## Dsp Desmoplakin, Mus musculus (entries 1 to 173 of 347)

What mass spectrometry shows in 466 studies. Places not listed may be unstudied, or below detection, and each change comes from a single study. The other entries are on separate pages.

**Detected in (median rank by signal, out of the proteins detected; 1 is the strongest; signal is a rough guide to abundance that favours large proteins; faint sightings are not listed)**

heart endothelial cells: #5 of 820 (1 study)
skeletal muscle endothelial cells: #5 of 810 (1 study)
colon epithelium (Mus musculus with Citrobacter rodentium): #17 of 6300 (1 study)
paw skin: #24 of 6900 (2 studies, 16 to 32)
back skin: #19 of 3600 (1 study)
forepaw: #24 of 3500 (1 study)
cortical thymic epithelial cells: #27 of 2900 (1 study)
quadriceps muscle: #32 of 3100 (1 study)
lung endothelial cells: #18 of 900 (1 study)
submandibular gland: #48 of 3900 (1 study)
gastric epithelial cells: #52 of 4400 (1 study)
skin: #42 of 2600 (4 studies, 16 to 330)
MH22a cells: #79 of 6300 (1 study)
colon epithelial cells: #72 of 4700 (5 studies, 17 to 490)
ear dermis: #49 of 2000 (1 study)
dorsal root ganglion macrophages: #54 of 1900 (1 study)
tail tendon: #65 of 2300 (1 study)
cornea (Mus musculus with Homo sapiens): #39 of 830 (1 study)
sublingual gland: #86 of 3900 (1 study)
colon enterocytes: #56 of 1500 (1 study)
colon tuft cells: #45 of 830 (1 study)
cornea: #53 of 1000 (2 studies, 34 to 72)
naive CD4+ T cells: #110 of 3800 (3 studies, 68 to 1500)
rod photoreceptors: #59 of 1100 (1 study)
colon absorptive progenitor cells: #75 of 1600 (1 study)
distal colon: #140 of 6000 (1 study)
saliva: #100 of 2700 (1 study)
periodontal ligament: #45 of 500 (1 study)
heart left ventricle: #100 of 2500 (8 studies, middle half 81 to 260)
colon secretory progenitor cells: #68 of 1100 (1 study)
proximal colon: #160 of 5900 (1 study)
intestinal crypts: #130 of 3800 (2 studies, 120 to 150)
back skin dermis: #95 of 1900 (1 study)
colon crypt stem cells: #100 of 1600 (1 study)
alveolar type 2 cells: #180 of 3700 (1 study)
cardiomyocytes: #120 of 1600 (4 studies, 47 to 300)
primary neurons: #310 of 9200 (1 study)
nucleus pulposus: #220 of 4300 (1 study)
tear fluid: #130 of 1300 (2 studies, 110 to 150)
colonic mucus: #140 of 1500 (1 study)
cone photoreceptors: #120 of 1100 (1 study)
intestinal organoids: #250 of 4600 (3 studies, 120 to 1200)
colon (Mus musculus with Citrobacter rodentium): #260 of 4700 (1 study)
right atrium: #280 of 5500 (2 studies, 180 to 380)
trachea: #140 of 1300 (1 study)
left atrium: #280 of 5300 (2 studies, 210 to 350)
heart: #240 of 3400 (36 studies, middle half 72 to 600)
brain interstitial fluid: #100 of 510 (1 study)
cecum: #300 of 4200 (1 study)
cecal submucosal edema: #210 of 2100 (1 study)
left ventricle: #330 of 4700 (6 studies, 18 to 540)
heart infarct border zone: #260 of 2900 (1 study)
right ventricle: #340 of 4800 (4 studies, 140 to 350)
4-cell embryo: #290 of 3100 (2 studies, 180 to 410)
muscle: #320 of 3500 (1 study)
lacrimal gland: #210 of 1500 (1 study)
embryonic heart ventricle: #140 of 500 (1 study)
blood basophils: #400 of 3700 (1 study)
morula: #430 of 4300 (2 studies, 79 to 780)
colon: #390 of 3300 (12 studies, middle half 350 to 750)
Hoxb8-FL cells: #350 of 2600 (1 study)
lung tumor-derived cells: #290 of 1800 (1 study)
B cells: #480 of 4700 (2 studies, 110 to 850)
blastocyst: #480 of 4200 (5 studies, 240 to 1200)
cardiac outflow tract: #600 of 6200 (1 study)
intestinal crypt (Paneth cell-enriched): #250 of 1000 (1 study)
urine: #190 of 580 (3 studies, 67 to 520)
thoracic aorta: #700 of 7900 (1 study)
type II pneumocytes: #330 of 1600 (1 study)
skeletal muscle fibers: #320 of 1500 (3 studies, 240 to 840)
8-cell embryo: #500 of 3300 (2 studies, 420 to 580)
intestinal epithelial cells: #770 of 7300 (1 study)
bronchoalveolar lavage fluid: #410 of 1900 (2 studies, 240 to 580)
ileum: #400 of 1600 (3 studies, 160 to 780)
jejunum: #680 of 4500 (4 studies, 93 to 1400)
cerebrospinal fluid: #360 of 1300 (6 studies, 200 to 850)
posterior presomitic mesoderm: #870 of 7400 (1 study)
late 1-cell embryo: #740 of 5200 (2 studies, 360 to 1100)
astrocytes: #820 of 6200 (1 study)
spleen B cells: #800 of 5900 (2 studies, 650 to 950)
intestinal villus: #340 of 1000 (1 study)
small intestine: #860 of 6000 (2 studies, 820 to 900)
reprogrammed hepatocytes: #700 of 3800 (1 study)
aortic arch: #520 of 1900 (2 studies, 460 to 570)
glomerulus: #770 of 4100 (4 studies, 80 to 1200)
anterior presomitic mesoderm: #1000 of 7500 (1 study)
intestine: #970 of 6000 (4 studies, 70 to 1900)
Paneth cells: #870 of 4600 (1 study)
hepatocytes: #940 of 5300 (4 studies, 57 to 2100)
LM3 cells: #980 of 5800 (1 study)
diaphragm: #1000 of 6100 (1 study)
large intestine: #1100 of 7300 (1 study)
somites: #1200 of 7500 (1 study)
Paneth cells (Mus musculus with Salmonella enterica): #930 of 4600 (1 study)
thymus: #1300 of 7900 (2 studies, 1000 to 1500)
cortical GFP-negative cells: #900 of 3900 (2 studies, 890 to 900)
aortic root: #720 of 2400 (1 study)
pancreatic epithelial cells: #1100 of 5400 (1 study)
stomach: #1300 of 7700 (3 studies, 530 to 1400)
spinal cord: #940 of 3900 (2 studies, 460 to 1400)
blood plasma: #530 of 1200 (4 studies, 30 to 1600)
small intestine epithelium: #1000 of 4200 (2 studies, 330 to 1700)
cortical projection neurons: #590 of 1400 (1 study)
intestinal smooth muscle: #490 of 960 (1 study)
CD4+ T cells: #1300 of 7100 (5 studies, 53 to 3500)
oocytes: #720 of 2000 (7 studies, 77 to 2800)
liver: #1100 of 5100 (77 studies, middle half 480 to 2000)
iKras PDAC cells: #1200 of 5100 (1 study)
microglia: #1400 of 7000 (5 studies, 700 to 4600)
Th17 cells: #1300 of 6000 (1 study)
skeletal muscle: #1100 of 4100 (4 studies, 410 to 2300)
NIH-3T3 cells: #1300 of 6200 (4 studies, 770 to 2800)
tibialis anterior muscle: #910 of 3000 (1 study)
lung: #1300 of 5700 (16 studies, middle half 480 to 2300)
3T3-L1 adipocytes: #790 of 2200 (1 study)
alveolar macrophages: #1100 of 4000 (1 study)
bloodstream-form parasites (Trypanosoma brucei brucei with Mus musculus): #1300 of 5300 (1 study)
kidney medullary cells: #1100 of 4200 (1 study)
lung tumor: #1300 of 5500 (1 study)
mIMCD-3 cells: #1300 of 5100 (2 studies, 1100 to 1500)
sperm: #1200 of 4200 (1 study)
forebrain excitatory neurons: #1200 of 4700 (1 study)
oocytes and preimplantation embryos: #970 of 2600 (1 study)
soleus muscle: #1300 of 4900 (2 studies, 1100 to 1600)
T cells: #1600 of 6100 (1 study)
pancreatic islets: #1500 of 5900 (5 studies, 1200 to 3400)
MII oocytes: #1500 of 5200 (2 studies, 1200 to 1800)
glomeruli: #2000 of 9700 (1 study)
ileum (Mus musculus with Schistosoma mansoni): #680 of 1100 (1 study)
gastruloids: #1600 of 5500 (1 study)
hepatoma cells: #2000 of 8600 (1 study)
late 2-cell embryo: #1600 of 5200 (2 studies, 1000 to 2100)
cytotoxic T cells: #1800 of 6800 (2 studies, 1700 to 1900)
pancreatic cancer organoids: #1600 of 5100 (1 study)
spinal cord stem cell cultures: #1600 of 4900 (1 study)
cerebral microvessels: #1100 of 2300 (1 study)
mammary tumor cells: #1200 of 2800 (2 studies, 840 to 1600)
cortical astrocytes: #810 of 1200 (1 study)
embryo: #1800 of 5400 (2 studies, 1100 to 2500)
natural killer cells: #1700 of 4600 (1 study)
pancreas: #2100 of 7000 (3 studies, 170 to 2200)
head: #1900 of 5800 (1 study)
brain endothelial cells: #1500 of 3000 (3 studies, 22 to 2500)
aorta: #1700 of 4000 (4 studies, 1200 to 2200)
mini-oocytes: #2100 of 6000 (1 study)
IMG microglial cells: #2500 of 8300 (1 study)
neural retina: #2000 of 5300 (1 study)
Hepa 1-6 cells: #2400 of 7800 (1 study)
spinal cord neural stem cells: #2000 of 5400 (1 study)
spleen: #2500 of 7500 (5 studies, 1400 to 4400)
AML12 cells: #1900 of 4100 (3 studies, 1700 to 2800)
inhibitory forebrain neurons: #1800 of 3800 (1 study)
dentate gyrus: #2100 of 4700 (1 study)
calvaria: #2100 of 4600 (1 study)
blood myeloid cells: #2400 of 6000 (1 study)
bone marrow pro/pre-B cells: #2000 of 4200 (1 study)
kidney: #2400 of 5800 (14 studies, middle half 1700 to 3300)
striatum: #2800 of 7800 (3 studies, 2000 to 5400)
lung neutrophils: #2100 of 4200 (1 study)
embryonic stem cells: #2400 of 5000 (10 studies, middle half 1600 to 2900)
small cell lung cancer cells: #2600 of 5700 (1 study)
hippocampus: #2400 of 4600 (8 studies, middle half 1900 to 2900)
primary hepatocytes: #2500 of 4900 (2 studies, 2100 to 2900)
embryonic fibroblasts: #2900 of 6600 (8 studies, middle half 1500 to 4000)
preMegE bone marrow progenitors: #2300 of 4200 (1 study)
CD8+ T cells: #3000 of 6700 (7 studies, 1700 to 4500)
brown adipose tissue: #2500 of 4600 (3 studies, 590 to 3000)
tenocytes: #3000 of 6200 (1 study)
bone marrow inflammatory monocytes: #3100 of 6700 (1 study)
full-grown oocytes: #2500 of 4200 (1 study)
MEF cells: #2800 of 5100 (1 study)
GT1-7 cells: #2400 of 3700 (1 study)
fetal liver HSPCs: #2400 of 3800 (1 study)